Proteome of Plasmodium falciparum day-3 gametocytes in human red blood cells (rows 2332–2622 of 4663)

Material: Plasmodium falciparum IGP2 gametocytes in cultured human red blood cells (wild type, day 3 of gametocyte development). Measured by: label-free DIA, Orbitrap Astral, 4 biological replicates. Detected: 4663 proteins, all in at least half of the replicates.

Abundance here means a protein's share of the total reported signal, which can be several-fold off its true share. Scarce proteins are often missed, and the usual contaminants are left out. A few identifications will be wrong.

| rank | gene name | accession | protein name | abundance (ppm) |
| --- | --- | --- | --- | --- |
| 2332 | PF3D7_0206600 | O96159 | DNA-directed RNA polymerase subunit | 51 |
| 2333 | PF3D7_0521200 | C0H4F4 | Uncharacterized protein | 51 |
| 2334 | PF3D7_0627100 | C6KTA7 | Ankyrin-repeat protein, putative | 51 |
| 2335 | PF3D7_0730100 | Q8IBF9 | tRNA pseudouridine synthase D, putative | 51 |
| 2336 | PF3D7_0928600 | Q8I2M3 | Uncharacterized protein | 51 |
| 2337 | PF3D7_0619600 | C6KT36 | Uncharacterized protein | 51 |
| 2338 | PF3D7_0507800 | Q8I425 | Uncharacterized protein | 51 |
| 2339 | PF3D7_1123800 | Q8IIC5 | Structural maintenance of chromosomes protein 5 | 51 |
| 2340 | PF3D7_0503900 | Q8I462 | Phytanoyl-CoA dioxygenase | 51 |
| 2341 | PF3D7_0625300 | C6KT89 | DNA polymerase 1, putative | 50 |
| 2342 | PF3D7_0301600 | C0H468 | Uncharacterized protein | 50 |
| 2343 | PF3D7_1416500 | Q8ILT0 | Glutamate dehydrogenase | 50 |
| 2344 | PF3D7_0805900 | A0A143ZVL3 | Protein FRA10AC1 | 50 |
| 2345 | PF3D7_0114500 | Q8I2D5 | Uncharacterized protein | 50 |
| 2346 | PF3D7_0210300 | O96186 | Monocarboxylate transporter, putative | 50 |
| 2347 | PF3D7_1322300 | A0A5K1K8R9 | BRCT domain-containing protein | 50 |
| 2348 | PF3D7_1368800 | Q8ID22 | DNA repair endonuclease XPF, putative | 50 |
| 2349 | PF3D7_1013200 | Q8IJR3 | Uncharacterized protein | 50 |
| 2350 | PF3D7_1138000 | Q8IHY4 | Sox C-terminal domain-containing protein | 50 |
| 2351 | RAB5b | Q76NM7 | Ras-related protein Rab-5B | 50 |
| 2352 | PF3D7_1474300 | Q8IK95 | DNA repair metallo-beta-lactamase protein, putative | 50 |
| 2353 | PF3D7_1312800 | Q8IEJ4 | Uncharacterized protein | 50 |
| 2354 | PF3D7_0820800 | Q8IB42 | Uncharacterized protein | 50 |
| 2355 | PF3D7_0810000 | Q8IAT5 | Acyl-CoA binding protein, putative | 50 |
| 2356 | PF3D7_1138700 | Q8IHX8 | Uncharacterized protein | 50 |
| 2357 | PF3D7_0409800 | Q9U0I8 | Zinc finger protein, putative | 50 |
| 2358 | PF3D7_0624200 | C6KT78 | SURP motif domain-containing protein | 50 |
| 2359 | PF3D7_1329000 | Q8IE49 | DNA-directed RNA polymerase subunit | 50 |
| 2360 | PF3D7_1442400 | Q8IL47 | Uncharacterized protein | 50 |
| 2361 | PF3D7_1445300 | Q8IL20 | Small ribosomal subunit protein mS29 | 50 |
| 2362 | PF3D7_0717700 | Q8IBS3 | serine--tRNA ligase | 50 |
| 2363 | PF3D7_0823700 | Q8IB71 | Mitochondrial import receptor subunit TOM7, putative | 50 |
| 2364 | PF3D7_0725100 | Q8IBK0 | Uncharacterized protein | 49 |
| 2365 | PF3D7_0611000 | C6KSV5 | SNARE associated Golgi protein, putative | 49 |
| 2366 | PF3D7_1142700 | Q8IHT8 | Methyltransferase, putative | 49 |
| 2367 | PF3D7_1367500 | Q8ID33 | NADH-cytochrome b5 reductase, putative | 49 |
| 2368 | PF3D7_0919800 | Q8I2V5 | Oxidation resistance protein 1 | 49 |
| 2369 | PF3D7_1109400 | Q8IIR2 | Essential nuclear protein 1, putative | 49 |
| 2370 | PF3D7_0722100 | Q8I6Z3 | Protein pelota homolog | 49 |
| 2371 | PF3D7_0111900 | Q8I227 | Mitochondrial distribution and morphology protein 35 | 49 |
| 2372 | PF3D7_0201600 | O96121 | PHISTb domain-containing RESA-like protein 1 | 49 |
| 2373 | PF3D7_0806300 | C0H4S2 | Ferlin-like protein, putative | 49 |
| 2374 | PDX2 | Q8IIK4 | Pyridoxal 5'-phosphate synthase subunit PDX2 | 49 |
| 2375 | MCA2 | Q8IL84 | Metacaspase-2 | 49 |
| 2376 | PF3D7_1324700 | C0H5D3 | SNARE protein, putative | 49 |
| 2377 | PF3D7_1208800 | Q8I5W0 | Zinc finger protein, putative | 49 |
| 2378 | PF3D7_0609300 | C6KSU0 | Uncharacterized protein | 49 |
| 2379 | PF3D7_1420300 | Q8ILP7 | DNL-type zinc finger protein | 49 |
| 2380 | PF3D7_0715600 | Q8IBU4 | GTP-binding translation elongation factor tu family protein, putative | 49 |
| 2381 | PF3D7_1134300 | Q8II21 | Uncharacterized protein | 49 |
| 2382 | PF3D7_0111000 | Q8I235 | Kinesin-like protein KIN-8B | 49 |
| 2383 | ISN1 | A0A144A134 | IMP-specific 5'-nucleotidase 1 | 48 |
| 2384 | PF3D7_0929000 | Q8I2M0 | Transcription initiation factor TFIID subunit 7, putative | 48 |
| 2385 | PF3D7_1304400 | Q8IES1 | PUB domain-containing protein, putative | 48 |
| 2386 | PF3D7_0109800 | Q8I246 | phenylalanine--tRNA ligase | 48 |
| 2387 | PF3D7_1423300 | Q8ILL9 | Serine/threonine-protein phosphatase | 48 |
| 2388 | PF3D7_1327400 | A0A5K1K8S4 | Uncharacterized protein | 48 |
| 2389 | PF3D7_0528400 | Q8I3I3 | Palmitoyltransferase | 48 |
| 2390 | PF3D7_1006500 | Q8IJX6 | Uncharacterized protein | 48 |
| 2391 | PF3D7_1034800 | A0A143ZYJ4 | Uncharacterized protein | 48 |
| 2392 | PF3D7_1339000 | A0A5K1K8Y9 | Uncharacterized protein | 48 |
| 2393 | PF3D7_0709500 | Q8IBZ4 | Uncharacterized protein | 48 |
| 2394 | PF3D7_0724300 | Q8IBK9 | Ubiquinone biosynthesis O-methyltransferase, putative | 48 |
| 2395 | PF3D7_1009500 | Q8IJV0 | Metalloprotease, putative | 48 |
| 2396 | PF3D7_0518000 | C0H4E6 | NOSIP domain-containing protein, putative | 48 |
| 2397 | PF3D7_0618500 | C6KT25 | L-lactate dehydrogenase | 48 |
| 2398 | PF3D7_0730800.1 | Q8IBF3 | Uncharacterized protein | 48 |
| 2399 | PF3D7_1463400 | Q8IKK2 | DNA-directed RNA polymerase III subunit RPC4, putative | 48 |
| 2400 | PF3D7_0622800 | C6KT64 | leucine--tRNA ligase | 48 |
| 2401 | PF3D7_1449700 | Q8IKX8 | Exosome complex exonuclease RRP6 | 48 |
| 2402 | PF3D7_0803400 | Q8IAN4 | DNA repair and recombination protein RAD54, putative | 48 |
| 2403 | PF3D7_0217400 | A0A143ZYK0 | Uncharacterized protein | 48 |
| 2404 | PF3D7_1120500 | Q8IIG2 | tRNA nucleotidyltransferase, putative | 47 |
| 2405 | GAK | Q8I1T1 | GTP:AMP phosphotransferase | 47 |
| 2406 | PF3D7_1416300 | Q8ILT3 | N-acyl-phosphatidylethanolamine-hydrolyzing phospholipase D, putative | 47 |
| 2407 | PF3D7_1323800 | A0A5K1K8G8 | Vacuolar protein sorting-associated protein 52, putative | 47 |
| 2408 | PF3D7_1128300 | Q8II80 | ATP-dependent 6-phosphofructokinase | 47 |
| 2409 | PF3D7_0524800 | Q8I3L7 | Ubiquitin fusion degradation protein 1, putative | 47 |
| 2410 | PF3D7_1248800 | Q8I4U6 | Uncharacterized protein | 47 |
| 2411 | PF3D7_1251800 | Q8I4R6 | Uncharacterized protein | 47 |
| 2412 | PF3D7_0931200 | C0Z3M5 | Selenoprotein | 47 |
| 2413 | PF3D7_0301300 | Q9Y013 | Epoxide hydrolase 1 | 47 |
| 2414 | PF3D7_0210800 | O96190 | Uncharacterized protein | 47 |
| 2415 | MED6 | Q8IKE0 | Mediator of RNA polymerase II transcription subunit 6 | 47 |
| 2416 | PF3D7_API02300 | A0A140KXW0 | Apicoplast ribosomal protein S5 | 47 |
| 2417 | PF3D7_0932100 | C0H584 | Protein MAM3, putative | 47 |
| 2418 | PF3D7_1217200 | A0A144A1F1 | Multiple RNA-binding domain-containing protein 1, putative | 47 |
| 2419 | PF3D7_1022100 | C6S3D3 | protein-histidine N-methyltransferase | 47 |
| 2420 | PF3D7_1437600 | Q8IL90 | Uncharacterized protein | 47 |
| 2421 | PF3D7_1250600 | Q8I4S8 | Translation initiation factor eIF2B subunit beta | 47 |
| 2422 | PF3D7_0103500 | B9ZSI1 | Uncharacterized protein | 47 |
| 2423 | PF3D7_1001700 | Q8IK19 | Plasmodium RESA N-terminal domain-containing protein | 47 |
| 2424 | PF3D7_0913300 | Q8I319 | NAD(+) kinase | 47 |
| 2425 | PF3D7_0935600 | Q8I2G4 | Gametocytogenesis-implicated protein | 46 |
| 2426 | PF3D7_1032800 | C6S3E1 | Leucine-rich repeat protein | 46 |
| 2427 | PF3D7_0621700 | C6KT54 | RAP domain-containing protein | 46 |
| 2428 | PF3D7_0104300 | Q8I296 | Ubiquitin carboxyl-terminal hydrolase 1, putative | 46 |
| 2429 | PF3D7_1342700 | Q8IDR2 | DNA-directed RNA polymerases I, II, and III subunit RPABC4, putative | 46 |
| 2430 | PF3D7_0929100 | Q8I2L9 | Uncharacterized protein | 46 |
| 2431 | PF3D7_0904000 | Q8I3A9 | GTPase-activating protein, putative | 46 |
| 2432 | PF3D7_0933200 | C0H586 | Calcyclin-binding protein, putative | 46 |
| 2433 | PF3D7_1428100 | Q8ILI4 | WW domain-binding protein 11, putative | 46 |
| 2434 | PF3D7_1415800 | Q8ILT8 | rRNA adenine N(6)-methyltransferase | 46 |
| 2435 | PF3D7_1309600 | Q8IEL9 | rRNA methyltransferase 2, mitochondrial | 46 |
| 2436 | PF3D7_1462100 | Q8IKL3 | Uncharacterized protein | 46 |
| 2437 | PF3D7_1111900 | Q8IIP4 | ubiquitinyl hydrolase 1 | 46 |
| 2438 | PF3D7_0607500 | C6KSS3 | 4-hydroxybenzoate polyprenyltransferase, putative | 46 |
| 2439 | FVRT1 | Q8I3M7 | Divalent metal transporter 1 | 46 |
| 2440 | PF3D7_1443800 | Q8IL33 | Pre-mRNA-splicing factor CWC24, putative | 46 |
| 2441 | PF3D7_0418000 | C0H4B3 | Uncharacterized protein | 46 |
| 2442 | PF3D7_1411900 | Q8ILX6 | P1/s1 nuclease, putative | 46 |
| 2443 | PF3D7_0915300 | Q8I2Z9 | Heptatricopeptide repeat-containing protein, putative | 46 |
| 2444 | PF3D7_1355900 | Q8IDE3 | RWD domain-containing protein, putative | 46 |
| 2445 | PF3D7_0936100 | Q8I2F9 | Early transcribed membrane protein | 46 |
| 2446 | PF3D7_1128400 | Q8II79 | Bifunctional farnesyl/geranylgeranyl diphosphate synthase | 46 |
| 2447 | PF3D7_1034700 | Q8IJ63 | ADP-ribosylation factor-like protein 1 | 45 |
| 2448 | Adss | Q8IDF6 | Adenylosuccinate synthetase | 45 |
| 2449 | PF3D7_0828100 | A0A5K1K8A0 | Uncharacterized protein | 45 |
| 2450 | PF3D7_0705200 | Q8IC18 | Uncharacterized protein | 45 |
| 2451 | PF3D7_1031600 | Q8IJ89 | GYF domain-containing protein | 45 |
| 2452 | PF3D7_1336900 | Q8IDW3 | tryptophan--tRNA ligase | 45 |
| 2453 | PF3D7_1309800 | Q8IEL7 | Myb-like domain-containing protein | 45 |
| 2454 | PF3D7_0911100 | Q8I341 | START domain-containing protein | 45 |
| 2455 | PF3D7_1402400 | Q8IM65 | Zinc finger protein, putative | 45 |
| 2456 | PF3D7_0403400 | C0H487 | C2H2-type domain-containing protein | 45 |
| 2457 | PF3D7_0503600 | Q8I465 |  | 45 |
| 2458 | PF3D7_0618200 | C6KT22 | Uncharacterized protein | 45 |
| 2459 | PF3D7_1237400 | Q8I549 | Hydrolase, putative | 45 |
| 2460 | PF3D7_0709600 | C0H4M3 | Ribonucleases P/MRP protein subunit POP1, putative | 45 |
| 2461 | PF3D7_0912100 | Q8I331 | Zinc finger protein, putative | 45 |
| 2462 | PF3D7_0728900 | C0H4P9 | RNA-binding protein, putative | 45 |
| 2463 | PF3D7_0523600 | A0A5K1K8Q3 | GINS subunit domain-containing protein | 45 |
| 2464 | PF3D7_0211300 | Q8I661 | Ubiquinol-cytochrome-c reductase complex assembly factor 1, putative | 45 |
| 2465 | PF3D7_1110600 | Q8IIQ5 | Mitochondrial ribosomal protein L11, putative | 45 |
| 2466 | PF3D7_0509400 | Q8I410 | DNA-directed RNA polymerase subunit | 45 |
| 2467 | PF3D7_0936300 | Q8I2F7 | Ring-exported protein 3 | 45 |
| 2468 | PF3D7_0611600 | C6KSW1 | Basal complex transmembrane protein 1 | 45 |
| 2469 | MCM7 | Q8IC16 |  | 45 |
| 2470 | PF3D7_1443200 | Q8IL39 | Heptatricopeptide repeat-containing protein, putative | 45 |
| 2471 | SET1 | C6KTD2 | Putative histone-lysine N-methyltransferase 1 | 44 |
| 2472 | PF3D7_1210700 | Q8I5U2 | Uncharacterized protein | 44 |
| 2473 | PF3D7_1324800 | Q8IE69 | Dihydrofolate synthase/folylpolyglutamate synthase | 44 |
| 2474 | PF3D7_1126100 | Q8IIA3 | Autophagy-related protein 7, putative | 44 |
| 2475 | PF3D7_0316400 | O77391 | CS domain-containing protein | 44 |
| 2476 | PF3D7_0727900 | Q8IBH8 | 3'-5' exonuclease domain-containing protein | 44 |
| 2477 | PF3D7_0519900 | Q8I3R1 | Uncharacterized protein | 44 |
| 2478 | PF3D7_1010100 | Q8IJU4 | PI31 domain-containing protein, putative | 44 |
| 2479 | PF3D7_0512300 | Q8I3Y3 | CDK-activating kinase assembly factor MAT1 | 44 |
| 2480 | PF3D7_1469800 | Q8IKD9 | Uncharacterized protein | 44 |
| 2481 | PF3D7_1473500 | Q8IKA2 | Uncharacterized protein | 44 |
| 2482 | PF3D7_0904200 | Q8I3A7 | PH domain-containing protein, putative | 44 |
| 2483 | PF3D7_0504800 | C0H4C4 | Uncharacterized protein | 44 |
| 2484 | PF3D7_1126600 | Q8II98 | Steryl ester hydrolase, putative | 44 |
| 2485 | PF3D7_1321400 | Q8IEA0 | Palmitoyltransferase | 44 |
| 2486 | PF3D7_1242000 | Q8I509 | Sulfhydryl oxidase | 44 |
| 2487 | PF3D7_1459000 | Q8IKP1 | RNA helicase | 44 |
| 2488 | PF3D7_1314900 | Q8IEG6 | General transcription factor IIH subunit | 44 |
| 2489 | PF3D7_1355100 | Q8IDF0 | DNA replication licensing factor MCM6 | 44 |
| 2490 | PF3D7_0717000 | A0A143ZVX7 | Uncharacterized protein | 44 |
| 2491 | PF3D7_1016500 | Q8IJN2 | Plasmodium RESA N-terminal domain-containing protein | 44 |
| 2492 | PF3D7_0811000 | Q8IAU5 | Cullin-1, putative | 44 |
| 2493 | PF3D7_0504300 | Q8I458 | Uncharacterized protein | 44 |
| 2494 | PF3D7_0420400 | Q8IFQ7 | Ribosome-recycling factor | 44 |
| 2495 | PF3D7_0304100 | O97229 | Inner membrane complex protein 1e, putative | 44 |
| 2496 | PF3D7_0813200 | Q8IAW7 | Nuclear migration protein nudC | 44 |
| 2497 | PF3D7_1473900 | Q8IK99 | FMR1-interacting protein 1 conserved domain-containing protein | 44 |
| 2498 | PF3D7_0816400 | C0H4U9 | EF-hand calcium-binding domain-containing protein, putative | 44 |
| 2499 | PF3D7_0403900 | Q8I1Z0 | SET domain protein, putative | 44 |
| 2500 | PF07_0021 | Q8IC19 | Uncharacterized protein PF07_0021 | 43 |
| 2501 | PF3D7_1214000 | Q8I5R5 | Uncharacterized protein | 43 |
| 2502 | PF3D7_1304000 | C0H598 | Condensin complex subunit 2 | 43 |
| 2503 | PF3D7_1459300 | Q8IKN8 | OPA3-like protein, putative | 43 |
| 2504 | PF3D7_1454200 | Q8IKT7 | Uncharacterized protein | 43 |
| 2505 | PF3D7_1006900 | Q8IJX2 | PPPDE peptidase, putative | 43 |
| 2506 | PF3D7_1122200 | Q8IIE4 | JmjC domain-containing protein, putative | 43 |
| 2507 | pTKL | Q8IIT5 | Inactive protein tyrosine kinase pTKL | 43 |
| 2508 | PF3D7_0403800 | Q8I1Z1 | Alpha/beta hydrolase, putative | 43 |
| 2509 | PF3D7_0530300 | C0H4G8 | Uncharacterized protein | 43 |
| 2510 | PF3D7_1423200 | Q8ILM0 | Peptidyl-prolyl cis-trans isomerase | 43 |
| 2511 | PF3D7_1426800 | Q8ILJ6 | Uncharacterized protein | 43 |
| 2512 | SETVS | Q8IE95 | Variant-silencing SET domain-containing protein | 43 |
| 2513 | PF3D7_1338900 | A0A5K1K8V9 | Serine/threonine protein kinase, putative | 43 |
| 2514 | PF3D7_0316100 | Q9NDU6 | Mitochondrial ribosomal protein L27, putative | 43 |
| 2515 | PF3D7_1250000 | Q8I4T4 | rRNA-processing protein FCF2, putative | 43 |
| 2516 | PF3D7_1432700 | A0A144A3E6 | protein-L-isoaspartate(D-aspartate) O-methyltransferase | 43 |
| 2517 | PF3D7_1403100 | C6S3H2 | Condensin complex subunit 1, putative | 43 |
| 2518 | PF3D7_0527600 | C0H4G4 | DNA polymerase delta subunit 3 | 43 |
| 2519 | PF3D7_0321700 | O97291 | Uncharacterized protein | 43 |
| 2520 | PF3D7_1118600 | Q8III2 | Histone acetyltransferase | 43 |
| 2521 | PF3D7_1430400 | Q8ILG0 | Autophagy protein 5 | 43 |
| 2522 | PF3D7_1344400 | A0A143ZVC8 | Uncharacterized protein | 43 |
| 2523 | PF3D7_1464000 | Q8IKJ7 | YL1 nuclear protein, putative | 43 |
| 2524 | PF3D7_1002800 | Q8IK08 | DnaJ protein, putative | 43 |
| 2525 | PDEdelta | Q8IKD3 | cGMP-specific 3',5'-cyclic phosphodiesterase delta | 43 |
| 2526 | PF3D7_0424900 | Q8IFL7 | Plasmodium RESA N-terminal domain-containing protein | 43 |
| 2527 | PF3D7_1371900 | C0H5M6 | Uncharacterized protein | 43 |
| 2528 | PF3D7_1123300 | Q8IID0 | RING zinc finger protein, putative | 42 |
| 2529 | PF3D7_1404000 | Q8IM54 | DNA-directed RNA polymerase II subunit RPB4, putative | 42 |
| 2530 | PF3D7_1409700 | A0A144A3L0 | Uncharacterized protein | 42 |
| 2531 | PF3D7_1005100 | Q8IJY7 | U3 small nucleolar RNA-associated protein 25, putative | 42 |
| 2532 | PF3D7_0312000 | Q9NFE4 | HTH cro/C1-type domain-containing protein | 42 |
| 2533 | PF3D7_0103100 | Q8I2A9 | Vacuolar protein sorting-associated protein 51, putative | 42 |
| 2534 | PF3D7_1410900 | Q8ILY6 | Ribosome maturation protein SBDS, putative | 42 |
| 2535 | CERLI2 | Q8I1X7 | Rhoptry surface protein CERLI2 | 42 |
| 2536 | PF3D7_0424200 | C0H496 | Reticulocyte binding protein homologue 4 | 42 |
| 2537 | PF3D7_1249500 | Q8I4T9 | Protein CutA, putative | 42 |
| 2538 | PF3D7_0914500 | Q8I307 | Uncharacterized protein | 42 |
| 2539 | PF3D7_1009400 | Q8IJV1 | Zinc finger protein, putative | 42 |
| 2540 | PF3D7_0529500 | Q8I3H2 | Cell cycle regulator protein, putative | 42 |
| 2541 | PF3D7_0305700 | O97241 | Ubiquitin-conjugating enzyme E2, putative | 42 |
| 2542 | PF3D7_1205900 | Q8I5Y6 | DUF726-domain-containing protein | 42 |
| 2543 | PF3D7_0809400 | Q8IAS9 | Uncharacterized protein | 42 |
| 2544 | PF3D7_0914000 | Q8I312 | Pseudouridylate synthase, putative | 42 |
| 2545 | PF3D7_1332300 | Q8IE05 | Trafficking protein particle complex subunit 2, putative | 42 |
| 2546 | PF3D7_0109200 | Q8I0V9 | Cleavage and polyadenylation specificity factor subunit 5 | 42 |
| 2547 | PF3D7_1129800 | Q8II65 | Uncharacterized protein | 42 |
| 2548 | PF3D7_0606200 | C6KSR0 | Ubiquitin-conjugating enzyme E2 PEX4, putative | 42 |
| 2549 | PF3D7_0932400 | Q8I2J2 | Peptide chain release factor 1 | 42 |
| 2550 | TRX1 | Q7KQL8 | Thioredoxin 1 | 42 |
| 2551 | PF3D7_1121500 | Q8IIF1 | Uncharacterized protein | 42 |
| 2552 | PF3D7_0802600 | C0H4R1 | Adenylyl cyclase beta | 42 |
| 2553 | PF3D7_1458800 | Q8IKP3 | DNA-directed RNA polymerase III subunit RPC5, putative | 42 |
| 2554 | PF3D7_1009600 | A0A143ZY63 | Protein phosphatase | 42 |
| 2555 | PF3D7_0523900 | C0H4G1 | MerC domain-containing protein, putative | 42 |
| 2556 | PF3D7_1472300 | Q8IKB5 | Intimal thickness related receptor IRP domain-containing protein | 41 |
| 2557 | PF3D7_0418700 | Q8I1Q0 | RNA-binding protein NOB1, putative | 41 |
| 2558 | PF3D7_1315900 | A0A5K1K8Q1 | Exportin-T | 41 |
| 2559 | PF3D7_1222600 | Q8I5I9 | AP2 domain transcription factor AP2-G | 41 |
| 2560 | PF3D7_1132400 | Q8II41 | Uncharacterized protein | 41 |
| 2561 | PF3D7_1202600 | A0A144A0J9 | Ribosome quality control complex subunit 2 | 41 |
| 2562 | PF3D7_0308500 | O97256 | Activator of Hsp90 ATPase, putative | 41 |
| 2563 | PF3D7_0112000 | Q8I226 | TatD-like deoxyribonuclease | 41 |
| 2564 | PF3D7_0925300 | Q8I2Q5 | Proline--tRNA ligase, putative | 41 |
| 2565 | PF3D7_1303600 | Q8IES9 | Uncharacterized protein | 41 |
| 2566 | PF3D7_0317400 | O77383 | DNA replication complex GINS protein, putative | 41 |
| 2567 | PF3D7_1140500 | Q8IHW0 | Myosin K, putative | 41 |
| 2568 | PF3D7_0619200 | C6KT32 | Uncharacterized protein | 41 |
| 2569 | PF3D7_1418900 | C6S3H8 | ATP-dependent RNA helicase | 41 |
| 2570 | ORC1 | Q8I615 | Origin recognition complex subunit 1 | 41 |
| 2571 | PF3D7_0408200 | Q9U0K4 | Uncharacterized protein | 41 |
| 2572 | PF3D7_0530600 | Q8I3G2 | XAP-5 DNA binding protein, putative | 41 |
| 2573 | PF3D7_API02000 | A0A140KXV7 | Apicoplast ribosomal protein L14 | 41 |
| 2574 | PF3D7_0416600 | Q8I1S1 | Prohibitin-like protein PHBL, putative | 41 |
| 2575 | PF3D7_1015200.2 | A0A143ZXE7 | cysteine--tRNA ligase | 41 |
| 2576 | PF3D7_1117600.1 | Q8IIJ1 | Peptidyl-tRNA hydrolase ICT1 | 41 |
| 2577 | PF3D7_1326400 | A0A5K1K977 | Translation initiation factor eIF2B subunit gamma | 41 |
| 2578 | PF3D7_1423000 | Q8ILM2 | Nucleolar GTP-binding protein 2 | 41 |
| 2579 | TPI | Q7KQM0 | Triosephosphate isomerase | 41 |
| 2580 | PF3D7_1146200 | Q8IHQ6 | Uncharacterized protein | 40 |
| 2581 | PF3D7_1429900 | Q8ILG5 | DNA 3'-5' helicase | 40 |
| 2582 | PF3D7_1450900 | Q8IKW7 | Acetyl-CoA acetyltransferase, putative | 40 |
| 2583 | PF3D7_0502100 | Q8I479 | HCNGP-like protein | 40 |
| 2584 | PF3D7_1446300 | Q8IL10 | Uncharacterized protein | 40 |
| 2585 | PF3D7_0811100 | Q8IAU6 | Mitochondrial carrier protein, putative | 40 |
| 2586 | PF3D7_1221600 | Q8I5J7 | Protein TSSC1, putative | 40 |
| 2587 | PF3D7_0625800 | C6KT94 | Uncharacterized protein | 40 |
| 2588 | PF3D7_0408100 | Q9U0K5 | Uncharacterized protein | 40 |
| 2589 | PF3D7_0405900 | Q8I1W9 | Apical sushi protein | 40 |
| 2590 | PF3D7_1365100 | Q8ID56 | Ribosomal protein S17, putative | 40 |
| 2591 | PF3D7_0527200 | Q8I3J3 | Ubiquitin carboxyl-terminal hydrolase | 40 |
| 2592 | PF3D7_1421400 | A0A144A2J0 | DNA-directed RNA polymerase III subunit RPC6 | 40 |
| 2593 | PF3D7_1226300 | Q8I5F4 | Haloacid dehalogenase-like hydrolase, putative | 40 |
| 2594 | PF3D7_1338700 | A0A5K1K8M0 | Uncharacterized protein | 40 |
| 2595 | PF3D7_1467500 | Q8IKG2 | DNA/RNA-binding protein KIN17, putative | 40 |
| 2596 | PF3D7_0209100 | O96176 | Patatin-like phospholipase, putative | 40 |
| 2597 | PF3D7_1403200 | C6S3H3 | Uncharacterized protein | 40 |
| 2598 | PF3D7_0515100 | Q8I3V7 | Rhomboid protease ROM9 | 40 |
| 2599 | PF3D7_0218600 | O96266 | Patatin-like phospholipase, putative | 40 |
| 2600 | PF3D7_1221800 | Q8I5J5 | Uncharacterized protein | 40 |
| 2601 | PF3D7_0317900 | C0H479 | BIR protein | 40 |
| 2602 | PF3D7_1310800 | Q8IEK8 | Tetratricopeptide repeat protein, putative | 40 |
| 2603 | SUB1 | Q8I0V0 | Subtilisin-like protease 1 | 40 |
| 2604 | PF3D7_0712800 | Q8IBW8 | Erythrocyte membrane protein 1, PfEMP1 | 40 |
| 2605 | PF3D7_1138600 | Q8IHX9 | Beta-catenin-like protein 1, putative | 40 |
| 2606 | PNP | Q8I3X4 | Purine nucleoside phosphorylase | 40 |
| 2607 | PF3D7_0933300 | C0H587 | Uncharacterized protein | 40 |
| 2608 | PF3D7_1351900 | A0A5K1K9A6 | Uncharacterized protein | 39 |
| 2609 | PF3D7_1307000 | Q8IEP5 | Exosome complex component RRP40, putative | 39 |
| 2610 | PF3D7_0812100 | Q8IAV6 | Proteasome activator complex subunit 4, putative | 39 |
| 2611 | PF3D7_0416900 | C0H4A9 | Uncharacterized protein | 39 |
| 2612 | PF3D7_0312300 | O77345 | 26S proteasome regulatory subunit RPN12, putative | 39 |
| 2613 | PF3D7_0728800 | Q8IBH0 | Uncharacterized protein | 39 |
| 2614 | PF3D7_1453300 | C6S3J4 | Yos1-like protein, putative | 39 |
| 2615 | PF3D7_0608900 | C6KST6 | Uncharacterized protein | 39 |
| 2616 | PF3D7_0925600 | Q8I2Q2 | Protein yippee-like | 39 |
| 2617 | PF3D7_0319300 | O77397 | Ubiquitin-conjugating enzyme E2, putative | 39 |
| 2618 | PF3D7_0615800 | C6KSZ9 | Conserved oligomeric Golgi complex subunit 4, putative | 39 |
| 2619 | PF3D7_1024200 | Q8IJG3 | RNA-binding protein, putative | 39 |
| 2620 | PF3D7_1140700 | Q8IHV8 | Chromo domain-containing protein | 39 |
| 2621 | PF3D7_1317100 | Q8IEE5 | DNA helicase | 39 |
| 2622 | PF3D7_0703100 | Q8IC39 | Cytosolic iron-sulfur assembly component 2, putative | 39 |